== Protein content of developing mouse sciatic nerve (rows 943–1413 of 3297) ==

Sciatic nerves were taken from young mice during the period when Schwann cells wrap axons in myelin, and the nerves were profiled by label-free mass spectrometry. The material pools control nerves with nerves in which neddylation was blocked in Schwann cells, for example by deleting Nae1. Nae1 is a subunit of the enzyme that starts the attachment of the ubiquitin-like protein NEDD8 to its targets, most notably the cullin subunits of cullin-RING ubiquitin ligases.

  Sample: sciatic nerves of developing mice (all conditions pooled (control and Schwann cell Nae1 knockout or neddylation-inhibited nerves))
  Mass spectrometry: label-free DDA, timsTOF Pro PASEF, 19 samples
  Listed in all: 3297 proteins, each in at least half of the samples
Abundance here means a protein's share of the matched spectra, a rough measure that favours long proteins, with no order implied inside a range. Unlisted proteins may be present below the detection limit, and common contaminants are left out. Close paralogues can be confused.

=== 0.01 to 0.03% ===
(Lyso)-N-acylphosphatidylethanolamine lipase (Abhd4); Golgi resident protein GCP60 (Acbd3); Angiotensin-converting enzyme (Ace); Acyl-coenzyme A thioesterase 9, mitochondrial (Acot9); Medium-chain acyl-CoA ligase ACSF2, mitochondrial (Acsf2); Actin-like protein 6A (Actl6a); Beta-centractin (Actr1b); 2-aminoethanethiol dioxygenase (Ado); ADP-dependent glucokinase (Adpgk); ADP-ribosylhydrolase ARH1 (Adprh); Agrin (Agrn); Activator of 90 kDa heat shock protein ATPase homolog 1 (Ahsa1); Apoptosis-inducing factor 1, mitochondrial (Aifm1); Aminoacyl tRNA synthase complex-interacting multifunctional protein 2 (Aimp2); GTP:AMP phosphotransferase AK3, mitochondrial (Ak3); Aldose reductase-related protein 2 (Akr1b8); CD166 antigen (Alcam).
Delta-1-pyrroline-5-carboxylate synthase (Aldh18a1); Aldehyde dehydrogenase family 3 member A2 (Aldh3a2); Alpha-1,3/1,6-mannosyltransferase ALG2 (Alg2); Acidic leucine-rich nuclear phosphoprotein 32 family member A (Anp32a); Acidic leucine-rich nuclear phosphoprotein 32 family member B (Anp32b); Annexin A7 (Anxa7); AP-1 complex subunit mu-1 (Ap1m1); AP-2 complex subunit mu (Ap2m1); AP-2 complex subunit sigma (Ap2s1); AP-3 complex subunit delta-1 (Ap3d1); AP-3 complex subunit mu-1 (Ap3m1); Apoptosis inhibitor 5 (Api5); Adipocyte plasma membrane-associated protein (Apmap); Apolipoprotein D (Apod); Apolipoprotein E (Apoe); Arf-GAP with Rho-GAP domain, ANK repeat and PH domain-containing protein 1 (Arap1); ADP-ribosylation factor 4 (Arf4).
Rho GTPase-activating protein 17 (Arhgap17); Rho GDP-dissociation inhibitor 2 (Arhgdib); ADP-ribosylation factor-like protein 2 (Arl2); ADP-ribosylation factor-like protein 3 (Arl3); PRA1 family protein 3 (Arl6ip5); Actin-related protein 2/3 complex subunit 3 (Arpc3); Actin-related protein 2/3 complex subunit 4 (Arpc4); Argininosuccinate lyase (Asl); Aspartyl/asparaginyl beta-hydroxylase (Asph); Isoaspartyl peptidase/L-asparaginase (Asrgl1); Argininosuccinate synthase (Ass1); Outer mitochondrial transmembrane helix translocase (Atad1); Cysteine protease ATG4B (Atg4b); Ubiquitin-like modifier-activating enzyme ATG7 (Atg7); Plasma membrane calcium-transporting ATPase 2 (Atp2b2); ATP synthase F(0) complex subunit f, mitochondrial (Atp5mf); V-type proton ATPase subunit d 1 (Atp6v0d1).
V-type proton ATPase subunit E 1 (Atp6v1e1); BAG family molecular chaperone regulator 3 (Bag3); BAG family molecular chaperone regulator 5 (Bag5); Large proline-rich protein BAG6 (Bag6); Apoptosis regulator BAX (Bax); B-cell receptor-associated protein 31 (Bcap31); Biliverdin reductase A (Blvra); Flavin reductase (NADPH) (Blvrb); Voltage-dependent calcium channel subunit alpha-2/delta-1 (Cacna2d1); Cell adhesion molecule 1 (Cadm1); Calcium/calmodulin-dependent protein kinase type II subunit gamma (Camk2g); Calpain-5 (Capn5); Caprin-1 (Caprin1); Caveolae-associated protein 2 (Cavin2); Caveolae-associated protein 3 (Cavin3); Carbonyl reductase [NADPH] 1 (Cbr1); Chromobox protein homolog 3 (Cbx3).
Cell cycle and apoptosis regulator protein 2 (Ccar2); CD151 antigen (Cd151); Hematopoietic progenitor cell antigen CD34 (Cd34); Hsp90 co-chaperone Cdc37 (Cdc37); Cdc42 effector protein 1 (Cdc42ep1); Cyclin-dependent kinase 5 (Cdk5); Complement factor D (Cfd); Chromodomain-helicase-DNA-binding protein 4 (Chd4); Neural cell adhesion molecule L1-like protein (Chl1); Charged multivesicular body protein 5 (Chmp5); Cytoskeleton-associated protein 5 (Ckap5); CLIP-associating protein 1 (Clasp1); Putative lipid scramblase CLPTM1 (Clptm1); UMP-CMP kinase (Cmpk1); Ciliary neurotrophic factor (Cntf); Collagen alpha-6(VI) chain (Col6a6); Procollagen galactosyltransferase 1 (Colgalt1).
COP9 signalosome complex subunit 5 (Cops5); COP9 signalosome complex subunit 6 (Cops6); Coactosin-like protein (Cotl1); Cytochrome c oxidase subunit 5A, mitochondrial (Cox5a); Copine-1 (Cpne1); Copine-3 (Cpne3); Carnitine O-palmitoyltransferase 1, liver isoform (Cpt1a); Peroxisomal carnitine O-octanoyltransferase (Crot); Cartilage-associated protein (Crtap); Tyrosine-protein kinase CSK (Csk); Casein kinase II subunit beta (Csnk2b); C-terminal-binding protein 1 (Ctbp1); CTP synthase 1 (Ctps1); Cullin-1 (Cul1); Cullin-5 (Cul5); Cytochrome b5 type B (Cyb5b); Cytochrome c, somatic (Cycs).
Serine/threonine-protein kinase DCLK1 (Dclk1); m7GpppX diphosphatase (Dcps); Dynactin subunit 4 (Dctn4); Putative hydrolase DDAH2 (Ddah2); Trans-1,2-dihydrobenzene-1,2-diol dehydrogenase (Dhdh); DnaJ homolog subfamily A member 1 (Dnaja1); DnaJ homolog subfamily A member 2 (Dnaja2); DnaJ homolog subfamily C member 5 (Dnajc5); Dedicator of cytokinesis protein 1 (Dock1); Dihydropyrimidinase-related protein 4 (Dpysl4); Delta(3,5)-Delta(2,4)-dienoyl-CoA isomerase, mitochondrial (Ech1); Enoyl-CoA hydratase, mitochondrial (Echs1); Enoyl-CoA delta isomerase 2 (Eci2); Enhancer of mRNA-decapping protein 4 (Edc4); Early endosome antigen 1 (Eea1); Elongation factor 1-alpha 2 (Eef1a2); EGF-containing fibulin-like extracellular matrix protein 1 (Efemp1).
EH domain-binding protein 1 (Ehbp1); EH domain-containing protein 3 (Ehd3); Eukaryotic translation initiation factor 2A (Eif2a); Eukaryotic translation initiation factor 2 subunit 2 (Eif2s2); Eukaryotic translation initiation factor 3 subunit F (Eif3f); Eukaryotic translation initiation factor 3 subunit J-A (Eif3j1/Eif3j2); Eukaryotic translation initiation factor 3 subunit L (Eif3l); Eukaryotic translation initiation factor 4B (Eif4b); Eukaryotic translation initiation factor 4 gamma 2 (Eif4g2); Eukaryotic translation initiation factor 5 (Eif5); ELAV-like protein 1 (Elavl1); Elongin-C (Eloc); Echinoderm microtubule-associated protein-like 2 (Eml2); Enolase-phosphatase E1 (Enoph1); Epoxide hydrolase 1 (Ephx1); EPM2A-interacting protein 1 (Epm2aip1); Endoplasmic reticulum resident protein 29 (Erp29).
Extended synaptotagmin-2 (Esyt2); Electron transfer flavoprotein subunit beta (Etfb); Electron transfer flavoprotein-ubiquinone oxidoreductase, mitochondrial (Etfdh); Coagulation factor XIII A chain (F13a1); Fatty acid-binding protein 5 (Fabp5); Protein Noxp20 (Fam114a1); Prolyl endopeptidase FAP (Fap); Fatty acyl-CoA reductase 1 (Far1); Phenylalanine--tRNA ligase beta subunit (Farsb); Fibulin-2 (Fbln2); Mitochondrial fission 1 protein (Fis1); Peptidyl-prolyl cis-trans isomerase FKBP4 (Fkbp4); Flotillin-2 (Flot2); Fibromodulin (Fmod); Formin-binding protein 1 (Fnbp1); Protein farnesyltransferase subunit beta (Fntb); Fibronectin type III and SPRY domain-containing protein 1 (Fsd1).
Follistatin-related protein 1 (Fstl1); RNA-binding protein FUS (Fus); Alpha-(1,6)-fucosyltransferase (Fut8); Ras GTPase-activating protein-binding protein 1 (G3bp1); Lysosomal alpha-glucosidase (Gaa); GRB2-associated-binding protein 1 (Gab1); Galactocerebrosidase (Galc); Neuromodulin (Gap43); 2-amino-3-ketobutyrate coenzyme A ligase, mitochondrial (Gcat); ATPase GET3 (Get3); Glia maturation factor beta (Gmfb); Guanine nucleotide-binding protein G(i) subunit alpha-3 (Gnai3); Guanine nucleotide-binding protein subunit beta-4 (Gnb4); Golgi phosphoprotein 3 (Golph3); Golgi reassembly-stacking protein 2 (Gorasp2); Glycerol-3-phosphate dehydrogenase 1-like protein (Gpd1l); Gephyrin (Gphn).
Glycogen synthase kinase-3 beta (Gsk3b); Glutathione synthetase (Gss); Glutathione S-transferase A4 (Gsta4); Glutathione S-transferase kappa 1 (Gstk1); Maleylacetoacetate isomerase (Gstz1); Beta-glucuronidase (Gusb); Histone H1.2 (H1-2); Beta-hexosaminidase subunit alpha (Hexa); Beta-hexosaminidase subunit beta (Hexb); Hepatocyte growth factor-regulated tyrosine kinase substrate (Hgs); 3-hydroxyisobutyrate dehydrogenase, mitochondrial (Hibadh); Huntingtin-interacting protein 1 (Hip1); Hydroxymethylglutaryl-CoA synthase, mitochondrial (Hmgcs2); Heterogeneous nuclear ribonucleoprotein A0 (Hnrnpa0); Heterogeneous nuclear ribonucleoproteins C1/C2 (Hnrnpc); Heterogeneous nuclear ribonucleoprotein L-like (Hnrnpll); Heterogeneous nuclear ribonucleoprotein U-like protein 1 (Hnrnpul1).
Hippocalcin-like protein 1 (Hpcal1); Estradiol 17-beta-dehydrogenase 11 (Hsd17b11); Heat shock protein beta-1 (Hspb1); E3 ubiquitin-protein ligase HUWE1 (Huwe1); Isoamyl acetate-hydrolyzing esterase 1 homolog (Iah1); Insulin-degrading enzyme (Ide); Isocitrate dehydrogenase [NAD] subunit gamma 1, mitochondrial (Idh3g); Cation-independent mannose-6-phosphate receptor (Igf2r); Interleukin enhancer-binding factor 3 (Ilf3); Inhibitor of carbonic anhydrase (Inhca); Importin-9 (Ipo9); Immunoglobulin superfamily containing leucine-rich repeat protein (Islr); Integrin alpha-1 (Itga1); Inosine triphosphate pyrophosphatase (Itpa); Influenza virus NS1A-binding protein homolog (Ivns1abp); Voltage-gated potassium channel subunit beta-2 (Kcnab2); BTB/POZ domain-containing protein KCTD12 (Kctd12).
KH domain-containing, RNA-binding, signal transduction-associated protein 1 (Khdrbs1); KIF-binding protein (Kifbp); Importin subunit alpha-3 (Kpna4); Importin subunit alpha-7 (Kpna6); Lysosome-associated membrane glycoprotein 2 (Lamp2); Mitochondrial proton/calcium exchanger protein (Letm1); Protein ERGIC-53 (Lman1); Vesicular integral-membrane protein VIP36 (Lman2); Lamin-B2 (Lmnb2); Lon protease homolog, mitochondrial (Lonp1); Leucine-rich repeat-containing protein 47 (Lrrc47); Leucine-rich repeat-containing protein 59 (Lrrc59); Cation-dependent mannose-6-phosphate receptor (M6pr); Core histone macro-H2A.1 (Macroh2a1); Dual specificity mitogen-activated protein kinase kinase 1 (Map2k1); Dual specificity mitogen-activated protein kinase kinase 4 (Map2k4); Dual specificity mitogen-activated protein kinase kinase 6 (Map2k6).
Mitogen-activated protein kinase 14 (Mapk14); Methionine--tRNA ligase, cytoplasmic (Mars1); Enoyl-[acyl-carrier-protein] reductase, mitochondrial (Mecr); MMS19 nucleotide excision repair protein homolog (Mms19); MOB kinase activator 1B (Mob1b/Mob1a); S-methyl-5'-thioadenosine phosphorylase (Mtap); Mitochondrial amidoxime reducing component 2 (Mtarc2); Mitochondrial carrier homolog 2 (Mtch2); Myb-binding protein 1A (Mybbp1a); Myosin-11 (Myh11); Unconventional myosin-Ie (Myo1e); Unconventional myosin-Va (Myo5a); N-acetylated-alpha-linked acidic dipeptidase 2 (Naalad2); Nicotinamide phosphoribosyltransferase (Nampt); NAD(P)H-hydrate epimerase (Naxe); Neutral cholesterol ester hydrolase 1 (Nceh1); BOS complex subunit NCLN (Ncln).
Nicastrin (Ncstn); Protein NDRG2 (Ndrg2); Protein NDRG4 (Ndrg4); Neurofibromin (Nf1); Tumor necrosis factor receptor superfamily member 16 (Ngfr); Protein NipSnap homolog 2 (Nipsnap2); Nischarin (Nisch); Glycylpeptide N-tetradecanoyltransferase 1 (Nmt1); Nucleolar protein 3 (Nol3); Nuclear protein localization protein 4 homolog (Nploc4); Neuroplastin (Nptn); NAD(P)H dehydrogenase [quinone] 1 (Nqo1); Nardilysin (Nrdc); Nucleobindin-2 (Nucb2); Nuclear migration protein nudC (Nudc); Nuclear pore complex protein Nup133 (Nup133); Nuclear pore complex protein Nup155 (Nup155).
Nuclear transport factor 2 (Nutf2); Protein O-GlcNAcase (Oga); Olfactomedin-like protein 3 (Olfml3); Oxysterol-binding protein 1 (Osbp); Oxidation resistance protein 1 (Oxr1); Serine/threonine-protein kinase OSR1 (Oxsr1); Ig gamma-3 chain C region (P03987); Proliferation-associated protein 2G4 (Pa2g4); Phosphofurin acidic cluster sorting protein 2 (Pacs2); Protein kinase C and casein kinase substrate in neurons protein 1 (Pacsin1); Protein kinase C and casein kinase substrate in neurons protein 2 (Pacsin2); Protein-arginine deiminase type-2 (Padi2); Parkinson disease protein 7 homolog (Park7); Propionyl-CoA carboxylase beta chain, mitochondrial (Pccb); Phosphoenolpyruvate carboxykinase [GTP], mitochondrial (Pck2); Proliferating cell nuclear antigen (Pcna); Programmed cell death protein 6 (Pdcd6).
Protein disulfide-isomerase A5 (Pdia5); PDZ and LIM domain protein 5 (Pdlim5); Pyridoxal-dependent decarboxylase domain-containing protein 1 (Pdxdc1); Pyridoxal kinase (Pdxk); Xaa-Pro dipeptidase (Pepd); ATP-dependent 6-phosphofructokinase, liver type (Pfkl); Phosphoglycerate mutase 2 (Pgam2); 6-phosphogluconolactonase (Pgls); Phosphoacetylglucosamine mutase (Pgm3); Membrane-associated progesterone receptor component 1 (Pgrmc1); PHD finger protein 24 (Phf24); Pleckstrin homology-like domain family B member 1 (Phldb1); Phosphatidylinositol 5-phosphate 4-kinase type-2 alpha (Pip4k2a); Presequence protease, mitochondrial (Pitrm1); 1-phosphatidylinositol 4,5-bisphosphate phosphodiesterase beta-1 (Plcb1); Pleckstrin homology domain-containing family A member 4 (Plekha4); Phospholipid scramblase 3 (Plscr3).
Plexin-B2 (Plxnb2); Purine nucleoside phosphorylase (Pnp); Serum paraoxonase/arylesterase 2 (Pon2); Inorganic pyrophosphatase 2, mitochondrial (Ppa2); Protein phosphatase 1A (Ppm1a); Protein phosphatase 1F (Ppm1f); Protein phosphatase 1L (Ppm1l); Protein phosphatase methylesterase 1 (Ppme1); Protein phosphatase 1 regulatory subunit 12A (Ppp1r12a); Calcineurin subunit B type 1 (Ppp3r1); Serine/threonine-protein phosphatase 5 (Ppp5c); Serine/threonine-protein phosphatase 6 catalytic subunit (Ppp6c); Serine/threonine-protein phosphatase 6 regulatory subunit 3 (Ppp6r3); Peroxiredoxin-4 (Prdx4); Protein arginine N-methyltransferase 5 (Prmt5); Pre-mRNA-processing factor 19 (Prpf19); Ribose-phosphate pyrophosphokinase 1 (Prps1).
Protein PRRC1 (Prrc1); Exopolyphosphatase PRUNE1 (Prune1); Peroxiredoxin-like 2A (Prxl2a); PC4 and SFRS1-interacting protein (Psip1); Proteasome subunit alpha type-3 (Psma3); Proteasome subunit beta type-2 (Psmb2); Proteasome subunit beta type-3 (Psmb3); 26S proteasome non-ATPase regulatory subunit 14 (Psmd14); 26S proteasome non-ATPase regulatory subunit 4 (Psmd4); 26S proteasome non-ATPase regulatory subunit 7 (Psmd7); Prostaglandin reductase 1 (Ptgr1); Prothymosin alpha (Ptma); Protein tyrosine phosphatase domain-containing protein 1 (Ptpdc1); Poly(U)-binding-splicing factor PUF60 (Puf60); Transcriptional activator protein Pur-alpha (Pura); Transcriptional regulator protein Pur-beta (Purb); Ester hydrolase C11orf54 homolog (Q91V76).
Dihydropteridine reductase (Qdpr); Ras-related protein Rab-11B (Rab11b); Ras-related protein Rab-1B (Rab1b); Ras-related protein Rab-35 (Rab35); Ras-related protein Rab-3A (Rab3a); Ras-related protein Rab-5B (Rab5b); Ras-related C3 botulinum toxin substrate 1 (Rac1); Ankycorbin (Rai14); E3 SUMO-protein ligase RanBP2 (Ranbp2); Ran GTPase-activating protein 1 (Rangap1); Ras-related protein Rap-1b (Rap1b); Ras-related protein Rap-2b (Rap2b); Histone-binding protein RBBP4 (Rbbp4); RNA binding motif protein, X-linked-like-1 (Rbmxl1); Rho-related GTP-binding protein RhoB (Rhob); Rho-related GTP-binding protein RhoC (Rhoc); Mitochondrial Rho GTPase 1 (Rhot1).
Aminopeptidase B (Rnpep); RNA-binding protein Ro60 (RO60); Large ribosomal subunit protein uL1 (Rpl10a); Large ribosomal subunit protein uL14 (Rpl23); Large ribosomal subunit protein uL3 (Rpl3); Large ribosomal subunit protein eL30 (Rpl30); Large ribosomal subunit protein uL4 (Rpl4); Large ribosomal subunit protein uL30 (Rpl7); Large ribosomal subunit protein P1 (Rplp1); Small ribosomal subunit protein uS15 (Rps13); Small ribosomal subunit protein uS11 (Rps14); Small ribosomal subunit protein uS19 (Rps15); Small ribosomal subunit protein uS8 (Rps15a); Small ribosomal subunit protein uS7 (Rps5); Ras-related GTP-binding protein C (Rragc); Reticulon-3 (Rtn3); Phosphatidylinositol-3-phosphatase SAC1 (Sacm1l).
Scaffold attachment factor B1 (Safb); Deoxynucleoside triphosphate triphosphohydrolase SAMHD1 (Samhd1); Sorting and assembly machinery component 50 homolog (Samm50); Small COPII coat GTPase SAR1A (Sar1a); Small COPII coat GTPase SAR1B (Sar1b); Lysosome membrane protein 2 (Scarb2); Saccharopine dehydrogenase-like oxidoreductase (Sccpdh); Protein scribble homolog (Scrib); Succinate dehydrogenase [ubiquinone] iron-sulfur subunit, mitochondrial (Sdhb); Protein SEC13 homolog (Sec13); Vesicle-trafficking protein SEC22b (Sec22b); SEC23-interacting protein (Sec23ip); Methanethiol oxidase (Selenbp1); Selenide, water dikinase 1 (Sephs1); Alpha-1-antitrypsin 1-4 (Serpina1d); Serine protease inhibitor A3M (Serpina3m); Plasma protease C1 inhibitor (Serping1).
Protein SET (Set); Splicing factor 3A subunit 1 (Sf3a1); Splicing factor 3A subunit 3 (Sf3a3); Delta-sarcoglycan (Sgcd); Epsilon-sarcoglycan (Sgce); Small glutamine-rich tetratricopeptide repeat-containing protein alpha (Sgta); Endophilin-A2 (Sh3gl1); Protein Shroom2 (Shroom2); Solute carrier family 12 member 2 (Slc12a2); Solute carrier family 12 member 4 (Slc12a4); Monocarboxylate transporter 1 (Slc16a1); Tricarboxylate transport protein, mitochondrial (Slc25a1); Mitochondrial 2-oxoglutarate/malate carrier protein (Slc25a11); Electrogenic aspartate/glutamate antiporter SLC25A13, mitochondrial (Slc25a13); ADP/ATP translocase 2 (Slc25a5); Choline transporter-like protein 1 (Slc44a1); SWI/SNF complex subunit SMARCC2 (Smarcc2).
Structural maintenance of chromosomes protein 3 (Smc3); Spermine synthase (Sms); Synaptosomal-associated protein 25 (Snap25); Clathrin coat assembly protein AP180 (Snap91); Small nuclear ribonucleoprotein Sm D1 (Snrpd1); Small nuclear ribonucleoprotein Sm D3 (Snrpd3); Beta-1-syntrophin (Sntb1); Sorting nexin-1 (Snx1); Sorting nexin-18 (Snx18); Sorbin and SH3 domain-containing protein 1 (Sorbs1); VPS10 domain-containing receptor SorCS2 (Sorcs2); Signal peptidase complex subunit 2 (Spcs2); Sepiapterin reductase (Spr); Spectrin beta chain, erythrocytic (Sptb); SLIT-ROBO Rho GTPase-activating protein 2 (Srgap2); Sorcin (Sri); Signal recognition particle subunit SRP54 (Srp54).
Signal recognition particle subunit SRP68 (Srp68); Serine/arginine-rich splicing factor 1 (Srsf1); Translocon-associated protein subunit alpha (Ssr1); Cohesin subunit SA-2 (Stag2); Signal transducing adapter molecule 1 (Stam); Metalloreductase STEAP3 (Steap3); Serine/threonine-protein kinase 10 (Stk10); Serine/threonine-protein kinase 24 (Stk24); Serine/threonine-protein kinase 3 (Stk3); Stomatin-like protein 2, mitochondrial (Stoml2); Stonin-1 (Ston1); Striatin (Strn); Striatin-3 (Strn3); Dolichyl-diphosphooligosaccharide--protein glycosyltransferase subunit STT3B (Stt3b); Syntaxin-12 (Stx12); Syntaxin-binding protein 3 (Stxbp3); Syntaxin-binding protein 6 (Stxbp6).
Switch-associated protein 70 (Swap70); TBC1 domain family member 15 (Tbc1d15); Thy-1 membrane glycoprotein (Thy1); Mitochondrial import inner membrane translocase subunit TIM50 (Timm50); TIP41-like protein (Tiprl); Triokinase/FMN cyclase (Tkfc); Transmembrane 9 superfamily member 2 (Tm9sf2); Transmembrane 9 superfamily member 3 (Tm9sf3); Transmembrane emp24 domain-containing protein 9 (Tmed9); Tropomodulin-3 (Tmod3); Protein disulfide-isomerase TMX3 (Tmx3); DNA topoisomerase 2-beta (Top2b); Tumor protein D52 (Tpd52); Tumor protein D54 (Tpd52l2); Tubulin polymerization-promoting protein family member 3 (Tppp3); Heat shock protein 75 kDa, mitochondrial (Trap1); Tumor susceptibility gene 101 protein (Tsg101).
Translin (Tsn); Transthyretin (Ttr); Tubulin alpha-4A chain (Tuba4a); Twinfilin-1 (Twf1); Splicing factor U2AF 65 kDa subunit (U2af2); Ubiquitin-associated protein 2-like (Ubap2l); (E3-independent) E2 ubiquitin-conjugating enzyme UBE2O (Ube2o); Ubiquitin-conjugating enzyme E2 variant 1 (Ube2v1); Ubiquitin-protein ligase E3A (Ube3a); Ubiquitin conjugation factor E4 B (Ube4b); Ubiquilin-2 (Ubqln2); UDP-glucose 6-dehydrogenase (Ugdh); Ubiquitin carboxyl-terminal hydrolase 15 (Usp15); Ubiquitin carboxyl-terminal hydrolase 47 (Usp47); Ubiquitin carboxyl-terminal hydrolase 7 (Usp7); AKT kinase-transforming protein (V-AKT); Protein VAC14 homolog (Vac14).
Vesicle-associated membrane protein-associated protein B (Vapb); Non-selective voltage-gated ion channel VDAC3 (Vdac3); Vacuolar protein sorting-associated protein 26A (Vps26a); Vacuolar protein sorting-associated protein 26B (Vps26b); Vacuolar protein sorting-associated protein 33A (Vps33a); Vacuolar protein sorting-associated protein 37C (Vps37c); WASH complex subunit 2 (Washc2); WD repeat-containing protein 11 (Wdr11); Serine/threonine-protein kinase WNK1 (Wnk1); Y-box-binding protein 1 (Ybx1); Synaptobrevin homolog YKT6 (Ykt6); Zyxin (Zyx).